== Proteins co-purifying with His-tagged RNA polymerase from Pyrococcus furiosus cells ==

The hyperthermophilic archaeon Pyrococcus furiosus was engineered so that subunit D of its RNA polymerase, encoded at the rpoD locus, carries a His tag. A control strain expresses the His tag alone. Cell lysates from both strains were passed over nickel-charged magnetic beads, and the bound proteins were eluted with imidazole and identified by gel-slice LC-MS/MS with spectral counting. The archaeal RNA polymerase closely resembles eukaryotic RNA polymerase II and works with basal factors such as TFE and the elongation factor Spt4/5.

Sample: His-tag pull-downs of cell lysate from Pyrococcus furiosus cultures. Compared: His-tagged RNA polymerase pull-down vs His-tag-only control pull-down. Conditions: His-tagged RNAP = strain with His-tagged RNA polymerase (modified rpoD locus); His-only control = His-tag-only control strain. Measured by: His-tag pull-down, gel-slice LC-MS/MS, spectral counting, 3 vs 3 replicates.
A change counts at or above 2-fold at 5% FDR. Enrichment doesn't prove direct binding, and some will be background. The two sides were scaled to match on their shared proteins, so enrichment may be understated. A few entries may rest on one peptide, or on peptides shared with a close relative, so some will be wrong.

Of 640 proteins compared, 19 were enriched.

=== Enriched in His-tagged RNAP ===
Gene	Description	Fold	Replicates agreeing	q
PF1643	DNA-directed RNA polymerase, subunit N (RpoN/RPB10)	120×	3/3	5e-05
PF0050	DNA-directed RNA polymerase, subunit L	78×	3/3	0.0003
PF1563	DNA-directed RNA polymerase subunit A'	62×	3/3	0.0007
PF1564	DNA-directed RNA polymerase subunit B	34×	3/3	0.0002
PF1565	DNA-directed RNA polymerase, subunit H, RpoH/RPB5	32×	3/3	0.01
PF1562	DNA-directed RNA polymerase subunit A''	26×	3/3	0.0002
PF1036	DNA-directed RNA polymerase, subunit Rpo4/RpoF	25×	3/3	0.04
PF0491	Transcription initiation factor IIE, alpha subunit	13×	3/3	0.02
PF1647	DNA-directed RNA polymerase subunit D	10×	3/3	0.0001
PF1827	CBS domain	7.8×	3/3	0.006

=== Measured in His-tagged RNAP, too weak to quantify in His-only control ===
Gene	Protein name	Replicates detected
PF1855	tRNA(Ile2) 2-agmatinylcytidine synthetase	3/3
PF0256	DNA-directed RNA polymerase, subunit E'/Rpb7	3/3
PF0917	Uncharacterized protein	3/3
PF2009	DNA-directed RNA polymerase, subunit RPC12/RpoP (contains C4-type Zn-finger)	3/3
PF1990	Transcription antiterminator NusG	3/3
PF0525	Cell division GTPase	3/3
PF1608	DUF2095 domain-containing protein	3/3
PF0115	ATP-dependent 26S proteasome regulatory subunit	3/3
PF1650	Ribosomal protein S13	3/3

Nearly every RNA polymerase subunit is strongly enriched with the tagged bait, including A', A'', B, D, H, L, N, P, E' and Rpo4/F. The general factor TFE alpha and the Spt5 homologue, annotated as NusG, co-purify as well, which fits their known binding to the polymerase. Proteins seen only with the bait but outside the transcription machinery, such as a cell division GTPase or a ribosomal protein, may rest on few spectra and could be weak or nonspecific binders.